## ADT5 (Arogenate dehydratase 5, chloroplastic) in Arabidopsis thaliana [Q9FNJ8]

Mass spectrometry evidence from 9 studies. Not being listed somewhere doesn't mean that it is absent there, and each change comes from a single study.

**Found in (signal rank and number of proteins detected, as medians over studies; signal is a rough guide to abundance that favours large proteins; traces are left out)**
- root; no. 1300 of 6600 (5 studies, 690 to 1400)
- whole plant; no. 2500 of 5100 (2 studies, 2200 to 2900)
- seedling; no. 3400 of 5800 (1 study)

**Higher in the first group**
- roots of Arabidopsis thaliana Col-0 seedlings | 300 mM mannitol vs control, 24 h | 1.7× (n=4)
- Arabidopsis thaliana Col-0 plants | nitrogen starvation vs control with nitrogen | 3.1× (n=4)
- Arabidopsis thaliana plants | nitrogen starvation vs control with nitrogen, in atg5 knockout | 1.9× (n=4)
- Arabidopsis thaliana plants | nitrogen starvation vs control with nitrogen, in atg7 knockout | 2.5× (n=4)
- Arabidopsis thaliana plants | nitrogen starvation vs control with nitrogen, in atg8 nine-gene mutant | 6.7× (n=4)

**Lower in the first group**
- roots of 11-day-old Arabidopsis thaliana seedlings | 10 mM KNO3 vs 1 mM KNO3, in Col-0 wild type | 1.5× (n=4)

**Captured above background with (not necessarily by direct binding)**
- pull-downs from leaves of four-week-old Arabidopsis thaliana plants 24 h after inoculation with Pseudomonas syringae pv. maculicola ES4326 | M1-linked tetraubiquitin pull-down vs monoubiquitin | quantified only in M1 chains (n=3)